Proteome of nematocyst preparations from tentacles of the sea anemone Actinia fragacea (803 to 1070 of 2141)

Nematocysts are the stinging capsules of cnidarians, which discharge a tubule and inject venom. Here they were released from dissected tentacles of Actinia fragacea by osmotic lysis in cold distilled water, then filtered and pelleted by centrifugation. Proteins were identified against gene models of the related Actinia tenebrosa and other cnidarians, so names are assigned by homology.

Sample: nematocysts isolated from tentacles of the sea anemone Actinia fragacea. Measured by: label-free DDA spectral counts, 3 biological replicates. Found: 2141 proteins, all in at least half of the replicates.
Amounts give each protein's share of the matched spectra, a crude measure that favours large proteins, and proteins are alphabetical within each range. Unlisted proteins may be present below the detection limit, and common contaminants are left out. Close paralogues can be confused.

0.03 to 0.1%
symbol	description
LOC116286477	ZP domain-containing protein-like
LOC116288312	Hsc70-interacting protein-like isoform X1
LOC116290565	Uncharacterized protein LOC116290565
LOC116292558	Histone H2A
LOC116292573	5-oxoprolinase-like
LOC116293850	Large ribosomal subunit protein uL15
LOC116295259	Membrane-associated guanylate kinase, WW and PDZ domain-containing protein 3-like
LOC116297723	AP-3 complex subunit mu-1-like
LOC116299508	Eukaryotic translation initiation factor 3 subunit D
LOC116300906	Ras-related protein Rab-8A-like
LOC116306710	Cysteine synthase 1
LOC116308487	Serine/threonine-protein phosphatase

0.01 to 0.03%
symbol	description
LOC116286281	Signal transducer and activator of transcription
LOC116286305	Prefoldin subunit 3
LOC116286317	Uncharacterized protein LOC116286317
LOC116286624	Uncharacterized protein LOC116286624
LOC116286646	Isoleucine--tRNA ligase, cytoplasmic
LOC116286656	Tyrosine-protein kinase
LOC116286661	Arfaptin-2-like isoform X1
LOC116286735	Lysine--tRNA ligase
LOC116286849	dCMP deaminase
LOC116286884	Electron transfer flavoprotein-ubiquinone oxidoreductase
LOC116286972	Sorting nexin-3
LOC116287108	Uncharacterized protein LOC116287108
LOC116287113	60S ribosomal protein L26-like
LOC116287174	Death-associated protein 1-like
LOC116287325	Uncharacterized protein LOC116287325
LOC116287341	Ubiquitin carboxyl-terminal hydrolase
LOC116287342	protein-serine/threonine phosphatase
LOC116287348	High mobility group protein B1-like isoform X1
LOC116287402	A disintegrin and metalloproteinase with thrombospondin motifs adt-2-like
LOC116287417	glutamate carboxypeptidase II
LOC116287466	Uncharacterized protein LOC116287466
LOC116287609	Uncharacterized protein LOC116287609
LOC116287626	Sushi, von Willebrand factor type A, EGF and pentraxin domain-containing protein 1-like
LOC116287885	Uncharacterized protein LOC116287885
LOC116287962	phenylalanine--tRNA ligase
LOC116288121	EH domain-containing protein 3-like
LOC116288165	Uncharacterized protein LOC116288165 isoform X1
LOC116288193	Collagen triple helix repeat-containing protein 1-like
LOC116288228	Inorganic pyrophosphatase
LOC116288369	Serine/threonine protein phosphatase 2A regulatory subunit
LOC116288380	Uncharacterized protein LOC116288380
LOC116288406	Small nuclear ribonucleoprotein Sm D2
LOC116288429	G protein-coupled receptor kinase
LOC116288473	Protein transport protein Sec61 subunit alpha
LOC116288581	3-hydroxyisobutyrate dehydrogenase
LOC116288606	Uncharacterized protein LOC116288606
LOC116288625	Prolyl endopeptidase FAP-like isoform X1
LOC116288656	Metalloendopeptidase
LOC116288718	Acyl-coenzyme A oxidase
LOC116288785	Reticulocalbin-2-like
LOC116288807	4-hydroxyphenylpyruvate dioxygenase
LOC116288839	histone deacetylase
LOC116289045	Alpha-mannosidase
LOC116289154	Apolipophorins-like
LOC116289179	Uncharacterized protein LOC116289179
LOC116289345	Cytochrome P450 3A2-like
LOC116289360	Sacsin-like
LOC116289387	Uncharacterized protein LOC116289387 isoform X1
LOC116289434	Erlin-1-like
LOC116289551	Eukaryotic translation initiation factor 3 subunit L
LOC116289644	Ubiquitin carboxyl-terminal hydrolase
LOC116289666	Beta-ureidopropionase
LOC116289899	Paraspeckle component 1-like
LOC116289952	Glutathione reductase
LOC116289962	MORN repeat-containing protein 4-like
LOC116289965	non-specific serine/threonine protein kinase
LOC116290062	Disco-interacting protein 2-like
LOC116290089	Metalloendopeptidase
LOC116290120	Ferric-chelate reductase 1
LOC116290180	E3 ubiquitin-protein ligase UBR4-like isoform X1
LOC116290208	Carnitine O-acetyltransferase-like
LOC116290229	non-specific serine/threonine protein kinase
LOC116290261	2-oxoisovalerate dehydrogenase subunit beta, mitochondrial
LOC116290328	NADH-ubiquinone oxidoreductase subunit 8-like
LOC116290462	Exportin-2
LOC116290885	Neprilysin-like
LOC116290956	alcohol dehydrogenase (NADP(+))
LOC116290977	26S proteasome non-ATPase regulatory subunit 11A-like
LOC116291145	Uncharacterized protein LOC116291145
LOC116291162	VPS35 endosomal protein sorting factor-like isoform X1
LOC116291174	Phosphomannomutase
LOC116291302	Uridine 5'-monophosphate synthase
LOC116291382	Uncharacterized protein LOC116291382
LOC116291504	Uncharacterized protein LOC116291504
LOC116291519	Large ribosomal subunit protein eL21
LOC116291686	Lysosome-associated membrane glycoprotein 5
LOC116291795	Tripeptidyl-peptidase 2
LOC116291868	La-related protein 1B-like
LOC116291980	ADAM10 endopeptidase
LOC116292214	Dynein light chain Tctex-type 1
LOC116292241	Xanthine dehydrogenase/oxidase-like
LOC116292269	Nucleoplasmin-like protein ANO39 isoform X1
LOC116292308	General vesicular transport factor p115-like
LOC116292312	Peptidyl-prolyl cis-trans isomerase
LOC116292528	Superoxide dismutase
LOC116292606	Coiled-coil domain-containing protein 22 homolog
LOC116292711	Reticulon-like protein
LOC116292775	Vitelline membrane outer layer protein 1-like isoform X1
LOC116292779	Uncharacterized protein LOC116292779
LOC116292782	L-rhamnose-binding lectin ELEL-1-like
LOC116292849	Uncharacterized protein LOC116292849
LOC116293020	Eukaryotic translation initiation factor 3 subunit B
LOC116293035	Kynurenine--oxoglutarate transaminase 3-like
LOC116293115	Cytochrome c1, heme protein, mitochondrial
LOC116293127	Uncharacterized protein LOC116293127
LOC116293184	Adenosine deaminase
LOC116293205	26S proteasome non-ATPase regulatory subunit 14
LOC116293217	Splicing factor 3B subunit 1
LOC116293308	Heterogeneous nuclear ribonucleoprotein D-like isoform X1
LOC116293367	Uncharacterized protein LOC116293367
LOC116293550	Uncharacterized protein LOC116293550
LOC116293613	Protein NipSnap homolog 1-like
LOC116293739	Uncharacterized protein LOC116293739
LOC116293825	Di-N-acetylchitobiase
LOC116293908	Leucine--tRNA ligase, cytoplasmic-like
LOC116294281	Small ribosomal subunit protein uS2
LOC116294391	Uncharacterized protein LOC116294391
LOC116294398	Mitochondrial substrate carrier family protein G-like
LOC116294457	Elongation factor 1-beta
LOC116294517	small monomeric GTPase
LOC116294813	Melanotransferrin-like
LOC116294964	Large ribosomal subunit protein uL29
LOC116295015	Tyrosine-protein kinase receptor
LOC116295229	Unconventional myosin-VIIa-like
LOC116295253	Dystrophin-like
LOC116295316	Peripheral plasma membrane protein CASK-like
LOC116295359	Macrophage scavenger receptor types I and II-like
LOC116295430	Collagen alpha-1(I) chain-like
LOC116295597	Collagen alpha-1(XII) chain-like
LOC116295620	Uncharacterized protein LOC116295620 isoform X2
LOC116295656	UPF0577 protein KIAA1324-like
LOC116295668	Uncharacterized protein LOC116295668
LOC116295815	Antho-RFamide neuropeptides type 2-like isoform X1
LOC116295842	N-acetylgalactosamine kinase-like
LOC116295882	Proteasome subunit alpha type
LOC116295922	Eukaryotic translation initiation factor 3 subunit I
LOC116296008	Reticulocalbin-3
LOC116296343	Programmed cell death protein 4
LOC116296390	Scaffold attachment factor B1-like isoform X1
LOC116296419	Importin-4-like isoform X1
LOC116296427	Proteasome subunit beta
LOC116296641	Collagen alpha-1(IX) chain-like
LOC116296680	Carboxylic ester hydrolase
LOC116296752	Lipoxygenase homology domain-containing protein 1-like
LOC116297465	Protein PRRC1-like
LOC116297553	Nucleoside diphosphate kinase
LOC116297580	Protein transport protein Sec24C-like isoform X1
LOC116297589	Vesicle-associated membrane protein 7
LOC116297612	Ras GTPase-activating protein-binding protein 1-like
LOC116297636	S-phase kinase-associated protein 1
LOC116297784	Eukaryotic translation initiation factor 3 subunit E
LOC116297793	Uncharacterized protein LOC116297793
LOC116297861	Cytochrome c oxidase subunit 4 isoform 1, mitochondrial-like
LOC116298004	Lupus La protein homolog
LOC116298072	Nucleolar protein 56
LOC116298240	Splicing factor U2AF 26 kDa subunit-like isoform X2
LOC116298273	Cdc42-interacting protein 4 homolog
LOC116298278	Myosin-3-like
LOC116298351	Kinesin heavy chain
LOC116298582	V-type proton ATPase subunit E-like
LOC116298718	Coadhesin-like
LOC116298883	Very-long-chain 3-oxoacyl-CoA reductase-B-like
LOC116298982	Uncharacterized protein LOC116298982
LOC116299044	RNA-binding motif protein, X chromosome-like
LOC116299093	Carboxylic ester hydrolase
LOC116299275	Nascent polypeptide-associated complex subunit alpha-like
LOC116299325	Protein enabled homolog isoform X1
LOC116299347	26S proteasome regulatory subunit 4
LOC116299369	Costars family protein v1g158749-like
LOC116299474	CD109 antigen
LOC116299494	Protein lethal(2)essential for life-like
LOC116299572	Proteasome subunit alpha type
LOC116299614	dCMP deaminase
LOC116300072	Leucine-rich PPR motif-containing protein, mitochondrial-like
LOC116300110	Dehydrogenase/reductase SDR family member 4-like
LOC116300132	Uncharacterized protein ZK643.6-like
LOC116300180	Sorting nexin-30-like
LOC116300247	Gelsolin-like protein 1
LOC116300379	Neurogenic locus notch homolog protein 1-like
LOC116300703	Valine--tRNA ligase
LOC116300836	Failed axon connections homolog
LOC116300956	Uncharacterized protein LOC116300956
LOC116301005	dolichyl-diphosphooligosaccharide--protein glycotransferase
LOC116301076	Cholesterol 24-hydroxylase-like
LOC116301086	Lamina-associated polypeptide 2-like isoform X1
LOC116301136	DnaJ homolog subfamily A member 1
LOC116301405	Histidine ammonia-lyase
LOC116301538	Tropomyosin-2-like
LOC116301549	Unconventional myosin-Ia-like isoform X1
LOC116301701	Dedicator of cytokinesis protein 7-like
LOC116301984	HIV Tat-specific factor 1-like
LOC116302003	DnaJ homolog subfamily B member 11-like
LOC116302216	Glutamate dehydrogenase
LOC116302270	Fasciclin-2-like isoform X1
LOC116302387	Trichohyalin-like isoform X1
LOC116302398	FAD-linked oxidoreductase DDB_G0289697-like
LOC116302416	Protein ERGIC-53-like
LOC116302656	procollagen-lysine 5-dioxygenase
LOC116302681	Dipeptidyl peptidase 2-like
LOC116302886	40S ribosomal protein S24
LOC116303020	Hemicentin-2-like
LOC116303098	Plasminogen-like
LOC116303172	SH3 domain-binding glutamic acid-rich-like protein 3
LOC116303499	Actin-related protein 2/3 complex subunit 5
LOC116303509	Complex I-49kD
LOC116303606	Uncharacterized skeletal organic matrix protein 5-like
LOC116303766	Ras-related protein Rab-14
LOC116303842	peptidylprolyl isomerase
LOC116303935	S-adenosylmethionine synthase
LOC116304091	Universal stress protein A-like protein
LOC116304107	Protein DEK-like
LOC116304132	Band 7 protein AGAP004871-like
LOC116304153	Cytosolic 5'-nucleotidase 1A-like isoform X1
LOC116304187	deoxyhypusine synthase
LOC116304314	3-hydroxyacyl-CoA dehydrogenase type-2
LOC116304369	Uncharacterized protein LOC116304369
LOC116304400	Ferrochelatase
LOC116304557	Uncharacterized protein LOC116304557
LOC116304580	STE20-like serine/threonine-protein kinase isoform X1
LOC116304635	dihydroxy-acid dehydratase
LOC116304746	Nuclear transport factor 2
LOC116304898	Protein SEC13 homolog
LOC116304926	Endophilin-B1-like isoform X1
LOC116305184	Muscle M-line assembly protein unc-89-like
LOC116305212	Phosphatidylinositol 4,5-bisphosphate 5-phosphatase A-like
LOC116305383	Protocadherin-like protein
LOC116305500	Uncharacterized protein LOC116305500
LOC116305536	Translocon-associated protein subunit gamma
LOC116305687	Uncharacterized protein LOC116305687
LOC116305730	non-specific serine/threonine protein kinase
LOC116305919	Hemicentin-1-like
LOC116306002	Glycerol-3-phosphate dehydrogenase
LOC116306028	Scavenger receptor cysteine-rich type 1 protein M130-like
LOC116306131	Methylmalonyl-CoA epimerase, mitochondrial
LOC116306260	Dipeptidyl peptidase 3
LOC116306322	Myosin light chain 3, skeletal muscle isoform-like
LOC116306389	2-amino-3-ketobutyrate coenzyme A ligase, mitochondrial
LOC116306413	Uncharacterized nucleolar protein C2C4.08-like
LOC116306536	Dehydrogenase/reductase SDR family member 1-like
LOC116306842	glutathione transferase
LOC116306843	glutathione transferase
LOC116306881	Hematopoietic prostaglandin D synthase-like isoform X1
LOC116307094	Glucosamine-6-phosphate isomerase
LOC116307122	Cytochrome P450 20A1-like
LOC116307204	Uncharacterized protein LOC116307204 isoform X1
LOC116307395	Succinate--CoA ligase
LOC116307492	Isocitrate dehydrogenase
LOC116307519	Mucosa-associated lymphoid tissue lymphoma translocation protein 1-like
LOC116307667	Uncharacterized protein LOC116307667
LOC116307689	Polycystic kidney disease 2-like 1 protein isoform X1
LOC116307695	Integrin alpha-9-like isoform X1
LOC116307807	Dual serine/threonine and tyrosine protein kinase
LOC116307829	VWFA domain-containing protein
LOC116307867	Vacuolar protein sorting-associated protein 26B-like
LOC116307993	Chymotrypsinogen B-like
LOC116308318	Interleukin enhancer-binding factor 2 homolog
LOC116308440	Probable S-adenosylmethionine-dependent methyltransferase At5g37990
LOC116308490	Guanine nucleotide-binding protein subunit gamma
LOC116308554	Amine oxidase
LOC116308635	Nucleosome assembly protein 1-like 1
LOC116308764	Lysosomal alpha-glucosidase-like
LOC116308784	Large ribosomal subunit protein eL31
LOC116308923	Galaxin-like
LOC116308957	Fermitin family homolog 2-like
LOC116308978	Glutaredoxin-3-like
P0DUW9	DELTA-actitoxin-Afr1d